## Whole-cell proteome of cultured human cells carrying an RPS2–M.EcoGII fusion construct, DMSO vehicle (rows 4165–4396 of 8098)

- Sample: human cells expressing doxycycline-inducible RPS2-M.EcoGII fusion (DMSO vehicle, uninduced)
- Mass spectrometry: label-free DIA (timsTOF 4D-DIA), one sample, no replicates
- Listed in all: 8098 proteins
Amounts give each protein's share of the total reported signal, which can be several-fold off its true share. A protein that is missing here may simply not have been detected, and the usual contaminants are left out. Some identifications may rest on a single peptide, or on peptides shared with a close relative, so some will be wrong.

ORM1-like protein 1 (ORMDL1): 28 ppm; F-box only protein 3 (FBXO3): 28 ppm; Histone acetyltransferase KAT7 (KAT7): 28 ppm; Leucine-rich repeat-containing protein 14 (LRRC14): 28 ppm; Protein TMED8 (TMED8): 28 ppm; Paired amphipathic helix protein Sin3b (SIN3B): 28 ppm; UPF0538 protein C2orf76 (C2orf76): 28 ppm; N-acylneuraminate-9-phosphatase (NANP): 28 ppm; Zinc finger MYM-type protein 2 (ZMYM2): 28 ppm; Tetratricopeptide repeat protein 39C (TTC39C): 28 ppm; Iron-sulfur cluster transfer protein NUBPL (NUBPL): 28 ppm; PSME3-interacting protein (PSME3IP1): 28 ppm; Tropomyosin alpha-1 chain (TPM1): 28 ppm; BRI3-binding protein (BRI3BP): 28 ppm; Acetyl-coenzyme A synthetase, cytoplasmic (ACSS2): 28 ppm; Protein Jade-3 (JADE3): 28 ppm; E3 ubiquitin-protein ligase MIB1 (MIB1): 28 ppm; Peroxisomal membrane protein PEX16 (PEX16): 28 ppm; CD166 antigen (ALCAM): 28 ppm; ATPase MORC2 (MORC2): 28 ppm; Zinc transporter ZIP1 (SLC39A1): 28 ppm; Probable RNA/DNA demethylase ALKBH6 (ALKBH6): 28 ppm; Serologically defined colon cancer antigen 8 (SDCCAG8): 28 ppm; Protein zwilch homolog (ZWILCH): 28 ppm.
Nuclear factor NF-kappa-B p100 subunit (NFKB2): 28 ppm; DNA-binding protein RFX5 (RFX5): 28 ppm; Pre-B-cell leukemia transcription factor-interacting protein 1 (PBXIP1): 28 ppm; Putative ribosome-binding factor A, mitochondrial (RBFA): 28 ppm; MOB kinase activator 2 (MOB2): 28 ppm; WD repeat domain phosphoinositide-interacting protein 2 (WIPI2): 28 ppm; Autophagy-related protein 2 homolog B (ATG2B): 28 ppm; Rho family-interacting cell polarization regulator 1 (RIPOR1): 28 ppm; Ethanolamine-phosphate cytidylyltransferase (PCYT2): 28 ppm; Amyloid beta precursor like protein 2 (APLP2): 28 ppm; TATA element modulatory factor (TMF1): 28 ppm; UPF0690 protein C1orf52 (C1orf52): 28 ppm; Serine/threonine-protein kinase MRCK alpha (CDC42BPA): 28 ppm; Zinc finger matrin-type protein 2 (ZMAT2): 28 ppm; 5-taurinomethyluridine-[tRNA] synthase subunit GTPB3, mitochondrial (GTPBP3): 28 ppm; Perilipin-5 (PLIN5): 28 ppm; Protein FRG1 (FRG1): 27 ppm; Methylenetetrahydrofolate reductase (NADPH) (MTHFR): 27 ppm; DNA-directed RNA polymerases I and III subunit RPAC2 (POLR1D): 27 ppm; Reticulon-2 (RTN2): 27 ppm; Acyl-coenzyme A thioesterase MBLAC2 (MBLAC2): 27 ppm; U4/U6.U5 small nuclear ribonucleoprotein 27 kDa protein (SNRNP27): 27 ppm; TATA box-binding protein-like 1 (TBPL1): 27 ppm; m7GpppN-mRNA hydrolase (DCP2): 27 ppm.
Eukaryotic translation initiation factor 4 gamma 3 (EIF4G3): 27 ppm; Centrosomal protein of 78 kDa (CEP78): 27 ppm; Electrogenic aspartate/glutamate antiporter SLC25A12, mitochondrial (SLC25A12): 27 ppm; HEAT repeat-containing protein 6 (HEATR6): 27 ppm; Homeobox protein SIX1 (SIX1): 27 ppm; Ras-related protein Rab-7L1 (RAB29): 27 ppm; Telomeric repeat-binding factor 2 (TERF2): 27 ppm; Pre-mRNA cleavage complex 2 protein Pcf11 (PCF11): 27 ppm; Autophagy-related protein 101 (ATG101): 27 ppm; BTB/POZ domain-containing adapter for CUL3-mediated RhoA degradation protein 3 (KCTD10): 27 ppm; Transmembrane protein 104 (TMEM104): 27 ppm; Anion exchange protein 2 (SLC4A2): 27 ppm; Nucleolar and spindle-associated protein 1 (NUSAP1): 27 ppm; DNA topoisomerase 3-beta-1 (TOP3B): 27 ppm; Ubiquitin-ribosomal protein eL40 fusion protein (UBA52): 27 ppm; Protein SCAF11 (SCAF11): 27 ppm; Leucine zipper protein 1 (LUZP1): 27 ppm; Dolichyldiphosphatase 1 (DOLPP1): 27 ppm; Pirin (PIR): 27 ppm; DNA-directed RNA polymerase III subunit RPC5 (POLR3E): 27 ppm; Transducin-like enhancer protein 4 (TLE4): 27 ppm; Golgin subfamily A member 4 (GOLGA4): 27 ppm; TAF6-like RNA polymerase II p300/CBP-associated factor-associated factor 65 kDa subunit 6L (TAF6L): 27 ppm; tRNA (32-2'-O)-methyltransferase regulator THADA (THADA): 27 ppm.
Separin (ESPL1): 27 ppm; Malignant T-cell-amplified sequence 2 (MCTS2): 27 ppm; Exonuclease 1 (EXO1): 27 ppm; Single-stranded DNA-binding protein 4 (SSBP4): 27 ppm; Guanidinoacetate N-methyltransferase (GAMT): 27 ppm; Cell division cycle 7-related protein kinase (CDC7): 27 ppm; Disintegrin and metalloproteinase domain-containing protein 15 (ADAM15): 27 ppm; 2-oxoglutarate and iron-dependent oxygenase domain-containing protein 3 (OGFOD3): 27 ppm; Mevalonate kinase (MVK): 27 ppm; Mediator of RNA polymerase II transcription subunit 15 (MED15): 27 ppm; Cyclin-dependent kinase 13 (CDK13): 27 ppm; Kinetochore protein Nuf2 (NUF2): 27 ppm; ADP-ribosylation factor-like protein 6-interacting protein 6 (ARL6IP6): 27 ppm; DNA-directed RNA polymerase I subunit RPA43 (POLR1F): 27 ppm; Glycine dehydrogenase (decarboxylating), mitochondrial (GLDC): 27 ppm; BBSome complex member BBS7 (BBS7): 27 ppm; Glycerol-3-phosphate acyltransferase 4 (GPAT4): 27 ppm; Biorientation of chromosomes in cell division protein 1-like 1 (BOD1L1): 27 ppm; Ras-specific guanine nucleotide-releasing factor RalGPS2 (RALGPS2): 27 ppm; COP9 signalosome complex subunit 8 (COPS8): 27 ppm; E3 ubiquitin-protein ligase TRIM32 (TRIM32): 27 ppm; Pseudouridylate synthase TRUB2, mitochondrial (TRUB2): 27 ppm; Trafficking protein particle complex subunit 11 (TRAPPC11): 27 ppm; Inverted formin-2 (INF2): 27 ppm.
DDB1- and CUL4-associated factor 5 (DCAF5): 27 ppm; NADH dehydrogenase [ubiquinone] 1 alpha subcomplex subunit 5 (NDUFA5): 27 ppm; Nonsense-mediated mRNA decay factor SMG5 (SMG5): 27 ppm; TBC1 domain family member 22A (TBC1D22A): 27 ppm; DNA fragmentation factor subunit alpha (DFFA): 27 ppm; Amphiphysin (AMPH): 27 ppm; PAN2-PAN3 deadenylation complex catalytic subunit PAN2 (PAN2): 27 ppm; Histone-lysine N-methyltransferase SETD7 (SETD7): 27 ppm; Coiled-coil and C2 domain-containing protein 1B (CC2D1B): 27 ppm; Delta-aminolevulinic acid dehydratase (ALAD): 27 ppm; Polycystin-2-like protein 1 (PKD2L1): 27 ppm; Gem-associated protein 8 (GEMIN8): 27 ppm; Glycerophosphodiester phosphodiesterase 1 (GDE1): 27 ppm; Partitioning defective 3 homolog (PARD3): 27 ppm; Ubiquitin carboxyl-terminal hydrolase 16 (USP16): 27 ppm; Malonate--CoA ligase ACSF3, mitochondrial (ACSF3): 27 ppm; DNA helicase MCM8 (MCM8): 27 ppm; Very long chain fatty acid elongase 4 (ELOVL4): 27 ppm; Telomerase-binding protein EST1A (SMG6): 27 ppm; Epidermal growth factor receptor substrate 15 (EPS15): 27 ppm; Brefeldin A-inhibited guanine nucleotide-exchange protein 2 (ARFGEF2): 27 ppm; Mitochondrial potassium channel ATP-binding subunit (ABCB8): 27 ppm; Coxsackievirus and adenovirus receptor (CXADR): 27 ppm; Mitotic checkpoint serine/threonine-protein kinase BUB1 beta (BUB1B): 27 ppm.
Kinesin-like protein KIF18B (KIF18B): 27 ppm; Dedicator of cytokinesis protein 6 (DOCK6): 27 ppm; Phosducin-like protein (PDCL): 27 ppm; Beta-glucuronidase (GUSB): 27 ppm; Arsenite methyltransferase (AS3MT): 27 ppm; Zinc finger protein with KRAB and SCAN domains 8 (ZKSCAN8): 27 ppm; Dehydrogenase/reductase SDR family member 11 (DHRS11): 27 ppm; Upstream stimulatory factor 2 (USF2): 26 ppm; Inositol monophosphatase 2 (IMPA2): 26 ppm; Growth factor receptor-bound protein 14 (GRB14): 26 ppm; Syndetin (VPS50): 26 ppm; Adenosine 5'-monophosphoramidase HINT3 (HINT3): 26 ppm; Transmembrane protein 205 (TMEM205): 26 ppm; FHF complex subunit HOOK-interacting protein 1B (FHIP1B): 26 ppm; Ubiquitin carboxyl-terminal hydrolase CYLD (CYLD): 26 ppm; Alpha-tubulin N-acetyltransferase 1 (ATAT1): 26 ppm; Cytoplasmic dynein 2 intermediate chain 2 (DYNC2I2): 26 ppm; Palmitoyltransferase ZDHHC20 (ZDHHC20): 26 ppm; tRNA wybutosine-synthesizing protein 5 (TYW5): 26 ppm; Leucine-rich repeat and calponin homology domain-containing protein 2 (LRCH2): 26 ppm; LIX1-like protein (LIX1L): 26 ppm; Protein ARK2N (ARK2N): 26 ppm; Kelch repeat and BTB domain-containing protein 6 (KBTBD6/KBTBD7): 26 ppm; Transcriptional regulator ATRX (ATRX): 26 ppm.
Protein LLP homolog (LLPH): 26 ppm; Beta-galactosidase (GLB1): 26 ppm; SLIT-ROBO Rho GTPase-activating protein 2 (SRGAP2/SRGAP1): 26 ppm; Ubiquinol-cytochrome c reductase complex assembly factor 5 (UQCC5): 26 ppm; Centromere protein P (CENPP): 26 ppm; Kelch repeat and BTB domain-containing protein 8 (KBTBD8): 26 ppm; 2-oxoisovalerate dehydrogenase subunit beta, mitochondrial (BCKDHB): 26 ppm; Cytohesin-3 (CYTH3/CYTH1/CYTH2/…): 26 ppm; Influenza virus NS1A-binding protein (IVNS1ABP): 26 ppm; Zinc finger and BTB domain-containing protein 21 (ZBTB21): 26 ppm; tRNA pseudouridine(38/39) synthase (PUS3): 26 ppm; N-alpha-acetyltransferase 16, NatA auxiliary subunit (NAA16): 26 ppm; Dual specificity protein kinase TTK (TTK): 26 ppm; Membrane-associated guanylate kinase, WW and PDZ domain-containing protein 3 (MAGI3): 26 ppm; Protein O-linked-mannose beta-1,4-N-acetylglucosaminyltransferase 2 (POMGNT2): 26 ppm; E3 ubiquitin-protein ligase RNF34 (RNF34): 26 ppm; mRNA (2'-O-methyladenosine-N(6)-)-methyltransferase (PCIF1): 26 ppm; RNA ligase 1 (RLIG1): 26 ppm; Induced myeloid leukemia cell differentiation protein Mcl-1 (MCL1): 26 ppm; Mitochondrial ornithine transporter 1 (SLC25A15): 26 ppm; Glucose-6-phosphate exchanger SLC37A4 (SLC37A4): 26 ppm; Protein arginine methyltransferase NDUFAF7, mitochondrial (NDUFAF7): 26 ppm; Terminal nucleotidyltransferase 4B (TENT4B): 26 ppm; Laminin subunit beta-2 (LAMB2): 26 ppm.
Receptor tyrosine-protein kinase erbB-2 (ERBB2): 26 ppm; TOM1-like protein 2 (TOM1L2): 26 ppm; Argininosuccinate lyase (ASL): 26 ppm; Major centromere autoantigen B (CENPB): 26 ppm; MAGUK p55 subfamily member 7 (MPP7): 26 ppm; DNA-binding protein SATB2 (SATB2/SATB1): 26 ppm; RING finger and CHY zinc finger domain-containing protein 1 (RCHY1): 26 ppm; Intraflagellar transport protein 81 homolog (IFT81): 26 ppm; Ribitol 5-phosphate transferase FKRP (FKRP): 26 ppm; Syntaxin-binding protein 1 (STXBP1): 26 ppm; Breakpoint cluster region protein (BCR): 26 ppm; Dol-P-Man:Man(5)GlcNAc(2)-PP-Dol alpha-1,3-mannosyltransferase (ALG3): 26 ppm; Acyl-coenzyme A thioesterase 8 (ACOT8): 26 ppm; Probable ATP-dependent RNA helicase DHX34 (DHX34): 26 ppm; Hyccin (HYCC1): 26 ppm; Abnormal spindle-like microcephaly-associated protein (ASPM): 26 ppm; Acetyl-coenzyme A transporter 1 (SLC33A1): 26 ppm; Serine/threonine-protein kinase Nek1 (NEK1): 26 ppm; Small ribosomal subunit protein uS17m (MRPS17): 26 ppm; Target of Myb1 membrane trafficking protein (TOM1): 26 ppm; Phosphatidylinositol 5-phosphate 4-kinase type-2 beta (PIP4K2B): 26 ppm; Ribonucleoprotein PTB-binding 2 (RAVER2): 26 ppm; ADP-ribose glycohydrolase OARD1 (OARD1): 26 ppm; Caspase-8 (CASP8): 26 ppm.
M-phase phosphoprotein 6 (MPHOSPH6): 26 ppm; RAD50-interacting protein 1 (RINT1): 26 ppm; Up-regulator of cell proliferation (URGCP): 26 ppm; BRCA1-A complex subunit RAP80 (UIMC1): 26 ppm; Mitochondrial antiviral-signaling protein (MAVS): 26 ppm; Endoribonuclease YbeY (YBEY): 26 ppm; UDP-N-acetylhexosamine pyrophosphorylase-like protein 1 (UAP1L1): 26 ppm; Programmed cell death protein 2-like (PDCD2L): 26 ppm; Rab GTPase-binding effector protein 1 (RABEP1): 26 ppm; Mediator of RNA polymerase II transcription subunit 14 (MED14): 26 ppm; Katanin p60 ATPase-containing subunit A-like 1 (KATNAL1): 26 ppm; Fibrillin-2 (FBN2): 26 ppm; Neuron navigator 1 (NAV1): 26 ppm; Proton-activated chloride channel (PACC1): 26 ppm; MTOR-associated protein MEAK7 (MEAK7): 26 ppm; Protein FAM118A (FAM118A): 26 ppm; Solute carrier family 12 member 9 (SLC12A9): 26 ppm; Zinc finger protein 687 (ZNF687): 26 ppm; Roundabout homolog 1 (ROBO1): 26 ppm; Lipid scramblase CLPTM1L (CLPTM1L): 26 ppm; Myotubularin (MTM1): 26 ppm; Oxysterol-binding protein-related protein 9 (OSBPL9): 26 ppm; Cytokine receptor-like factor 3 (CRLF3): 26 ppm; Glutathione peroxidase 1 (GPX1): 26 ppm.
DNA polymerase epsilon subunit 2 (POLE2): 26 ppm; Cyclin-dependent kinase 2-associated protein 1 (CDK2AP1/CDK2AP2): 26 ppm; Uveal autoantigen with coiled-coil domains and ankyrin repeats (UACA): 26 ppm; WD repeat-containing protein 47 (WDR47): 26 ppm; VPS35 endosomal protein-sorting factor-like (VPS35L): 26 ppm; Major facilitator superfamily domain-containing protein 10 (MFSD10): 25 ppm; CREB-regulated transcription coactivator 1 (CRTC1): 25 ppm; DNA-directed RNA polymerase II subunit RPB7 (POLR2G): 25 ppm; Securin (PTTG1): 25 ppm; Integrin alpha-1 (ITGA1): 25 ppm; Zinc finger MYM-type protein 1 (ZMYM1): 25 ppm; Protein JTB (JTB): 25 ppm; RCC1 domain-containing protein 1 (RCCD1): 25 ppm; CDK-activating kinase assembly factor MAT1 (MNAT1): 25 ppm; Junctophilin-1 (JPH1): 25 ppm; INO80 complex subunit C (INO80C): 25 ppm.